**SAOUHSC_00891 – Putative peptidyl-prolyl cis-trans isomerase in Staphylococcus aureus [Q2FZU9]**

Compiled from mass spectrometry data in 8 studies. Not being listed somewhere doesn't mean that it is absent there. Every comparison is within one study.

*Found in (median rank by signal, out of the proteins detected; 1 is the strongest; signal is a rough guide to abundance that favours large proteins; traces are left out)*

- cultured cells | no. 250 of 1500 (8 studies, middle half 160 to 350)

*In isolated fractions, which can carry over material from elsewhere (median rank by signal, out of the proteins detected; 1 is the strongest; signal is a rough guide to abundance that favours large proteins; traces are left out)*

- cultured cells, cell surface | no. 150 of 750 (1 study)
- cultured cells, culture medium | no. 170 of 800 (1 study)

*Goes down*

- A549 cell infection environment vs TSB medium [ciprofloxacin-sensitive Staphylococcus aureus (strain NCTC 8325 background)]: 1.5-fold (n=3)

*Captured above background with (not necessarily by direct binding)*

- ABP4 probe (5 uM) vs DMSO [activity-based probe pull-downs from Staphylococcus aureus cells]: 2.2-fold (n=3)